## SMC1 – Structural maintenance of chromosomes protein 1 in Arabidopsis thaliana

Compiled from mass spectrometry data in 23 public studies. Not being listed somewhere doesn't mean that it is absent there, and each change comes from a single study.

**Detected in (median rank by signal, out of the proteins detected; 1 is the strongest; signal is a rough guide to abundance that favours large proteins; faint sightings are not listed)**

- cultured cells | rank 1900 of 5100 (2 studies, 1500 to 2300)
- embryo | rank 1200 of 1900 (1 study)
- root | rank 2700 of 4800 (3 studies, 1400 to 3800)
- cell suspension culture | rank 2800 of 4800 (1 study)
- leaf | rank 2700 of 4300 (1 study)
- seedling | rank 2900 of 4900 (3 studies, 2000 to 3200)
- seed | rank 3900 of 7800 (1 study)
- whole plant | rank 3700 of 6500 (3 studies, 2700 to 3900)

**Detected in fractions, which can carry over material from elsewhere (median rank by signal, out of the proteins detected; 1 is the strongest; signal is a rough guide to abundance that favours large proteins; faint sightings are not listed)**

- leaf nuclei, nuclear extract | rank 200 of 1600 (1 study)
- inflorescence, nuclei-enriched extract | rank 580 of 3200 (1 study)

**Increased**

- whole seedlings of Arabidopsis thaliana Col-0 grown 3 days in the dark; 24 h white light vs 0 h (etiolated): 2.5× (n=3)
- whole seedlings of Arabidopsis thaliana Col-0 grown 3 days in the dark; 48 h white light vs 0 h (etiolated): 3.4× (n=3)
- whole seedlings of Arabidopsis thaliana Col-0 grown 3 days in the dark; 72 h white light vs 0 h (etiolated): 2× (n=3)

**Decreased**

- seeds of Arabidopsis thaliana accession Col-0; imbibed (48 h) vs after-ripened seeds, monosomal fraction: 3.3× (n=3)
- seeds of Arabidopsis thaliana accession Cvi-0; imbibed (48 h) vs after-ripened seeds, monosomal fraction: 2.8× (n=3)
- Arabidopsis thaliana Col-0 plants; nitrogen starvation vs control with nitrogen: 1.9× (n=4)
- Arabidopsis thaliana plants; nitrogen starvation vs control with nitrogen, in atg5 knockout: 3.4× (n=4)

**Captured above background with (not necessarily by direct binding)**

- anti-FLAG immunoprecipitates from crosslinked nuclei of Arabidopsis thaliana seedlings; VRN1-FLAG line #37 IP vs IP in wild type without the transgene: 9.7× (n=2)
- biotin-labelled streptavidin pull-downs from transgenic Arabidopsis thaliana seedlings expressing nuclear TurboID-YFP; histone H2B-TurboID pull-down vs nuclear TurboID-YFP control: 2.5× (n=3)
- streptavidin bead pull-downs of nucleoplasmic extracts from aerial parts of 14-day-old Arabidopsis thaliana Col-0 plants; pri-miR159a stem-loop RNA pull-down vs empty beads: 13× (n=4)
- GFP-trap pull-downs from nuclei of Arabidopsis thaliana shoot tissue; CHR4 pull-down vs YFP alone: 4.8× (n=3)